Lamb1 Laminin subunit beta-1 in Rattus norvegicus

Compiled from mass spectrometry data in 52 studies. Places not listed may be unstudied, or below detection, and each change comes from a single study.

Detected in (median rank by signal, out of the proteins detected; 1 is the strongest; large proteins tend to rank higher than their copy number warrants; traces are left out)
R28 cells: no. 41 of 4200 (1 study)
trigeminal ganglion: no. 170 of 4800 (1 study)
cardiomyocyte-neuron co-culture: no. 130 of 2500 (1 study)
glomerulus: no. 260 of 6200 (1 study)
biotube graft: no. 130 of 1600 (1 study)
left atrium: no. 260 of 5600 (1 study)
left ventricle: no. 260 of 5400 (1 study)
right atrium: no. 280 of 5700 (1 study)
right ventricle: no. 270 of 5300 (1 study)
heart: no. 290 of 3200 (10 studies, middle half 240 to 390)
primitive heart tube: no. 450 of 7100 (1 study)
heart left ventricle: no. 310 of 3300 (5 studies, 93 to 600)
neurointermediate lobe of pituitary: no. 530 of 7400 (2 studies, 480 to 580)
cardiac fibroblasts: no. 400 of 2800 (1 study)
skeletal muscle: no. 460 of 3400 (1 study)
submandibular gland: no. 540 of 4700 (1 study)
kidney tubules: no. 630 of 5900 (1 study)
heart primordium: no. 740 of 7200 (1 study)
cardiomyocytes: no. 610 of 4200 (2 studies, 410 to 800)
kidney: no. 760 of 6200 (4 studies, 560 to 1100)
astrocytes: no. 650 of 3700 (1 study)
cerebrospinal fluid: no. 340 of 990 (1 study)
cochlea: no. 510 of 2000 (1 study)
plantaris muscle: no. 390 of 1100 (1 study)
Sertoli cells: no. 820 of 4400 (1 study)
lung: no. 1400 of 7600 (2 studies, 430 to 2300)
colon: no. 700 of 1800 (1 study)
atrial cardiomyocytes: no. 1200 of 4400 (1 study)
prostate: no. 1300 of 3900 (1 study)
bone marrow mesenchymal stromal cells: no. 1800 of 7300 (1 study)
ovary: no. 1100 of 2400 (1 study)
testis: no. 2100 of 5600 (1 study)
spermatids: no. 2300 of 4200 (1 study)
hippocampus: no. 3300 of 8000 (3 studies, 2600 to 4500)
spermatocytes: no. 2600 of 4300 (1 study)
cerebral cortex: no. 2600 of 3900 (1 study)
INS-1E cells: no. 5100 of 10000 (1 study)

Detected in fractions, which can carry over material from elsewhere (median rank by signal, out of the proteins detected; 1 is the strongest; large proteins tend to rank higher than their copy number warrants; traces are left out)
neonatal ventricular myocytes, culture medium: no. 45 of 620 (1 study)
right ventricle, mitochondria: no. 290 of 2500 (1 study)
L6 myoblasts, membranes: no. 530 of 6200 (1 study)
cardiomyocytes, membranes and myofilaments: no. 290 of 1500 (1 study)

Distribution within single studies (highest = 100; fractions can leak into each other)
skeletal muscle 100, lung 98, kidney 89, testis 15
fractions of INS-1E cells: membranes 100, whole 63, nucleus 42

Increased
MCAO with 14 days reperfusion vs sham — right cerebral cortex of adult rats — 1.5× (n=4)

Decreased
thapsigargin 200 nM (16 h) vs untreated — rat INS-1E insulinoma cells — 1.7× (n=2)
thapsigargin 200 nM (24 h) vs untreated — rat INS-1E insulinoma cells — 2.2× (n=2)
7-day myotubes vs undifferentiated myoblasts — membrane-enriched fraction of rat L6 myoblast cell line differentiated into myotubes — 1.5× (n=3)

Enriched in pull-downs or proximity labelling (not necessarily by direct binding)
AKAP2 immunoprecipitation vs control IgG — anti-AKAP2 immunoprecipitations from primary rat cardiac fibroblasts — 4.6× (n=3)

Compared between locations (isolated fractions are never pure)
cardiac fibroblasts vs cardiomyocytes — Rattus norvegicus — 2.4× higher (n=3)
nucleus vs total lysate — Rattus norvegicus INS-1E cells — 1.6× lower (n=3)
kidney vs liver — Rattus norvegicus — quantified only in kidney (n=3)
testis vs kidney — Rattus norvegicus — 5.9× lower (n=4)